# Zea mays LOC100285257 – 60S ribosomal protein L27a-2 [B4FQD7]

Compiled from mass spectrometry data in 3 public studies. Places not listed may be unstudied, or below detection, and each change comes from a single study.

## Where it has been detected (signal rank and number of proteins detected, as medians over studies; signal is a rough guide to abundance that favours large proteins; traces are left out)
root: rank 120 of 1000 (3 studies, 75 to 2600)
leaf: rank 370 of 1400 (2 studies, 150 to 580)

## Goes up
PEG osmotic stress vs control in sensitive line — leaves of popcorn maize seedlings of the osmotic-sensitive inbred line 1877-3 — 1.7× (n=3)

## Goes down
live vs autoclaved Andropogon inoculum, both under ambient moisture — roots of greenhouse-grown maize plants inoculated with Andropogon virginicus soil rhizobiota — 1.6× (n=3)